== Protein-L-isoaspartate O-methyltransferase (PCMT1L), Gallus gallus ==

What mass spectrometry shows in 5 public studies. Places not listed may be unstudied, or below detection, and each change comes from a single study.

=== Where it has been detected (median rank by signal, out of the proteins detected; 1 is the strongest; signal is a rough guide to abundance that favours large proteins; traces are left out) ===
- liver: no. 2600 of 5300 (1 study)
- DT40 cells: no. 3900 of 6100 (1 study)
- bursa of Fabricius (Gallus gallus with Reticuloendotheliosis virus): no. 3700 of 5600 (1 study)

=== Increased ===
- day 15 vs day 1 of chondrogenic culture — chondrogenic micromass cultures from chicken embryonic limb bud chondroprogenitor cells — 5.6-fold (n=3)
- day 6 vs day 1 of chondrogenic culture — chondrogenic micromass cultures from chicken embryonic limb bud chondroprogenitor cells — 2.8-fold (n=3)

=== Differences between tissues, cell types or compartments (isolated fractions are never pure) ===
- migrasomes (collagen) vs cell body — Gallus gallus embryo cells — 2-fold higher (n=3)
- migrasomes (trypsin) vs cell body — Gallus gallus embryo cells — 1.9-fold higher (n=2)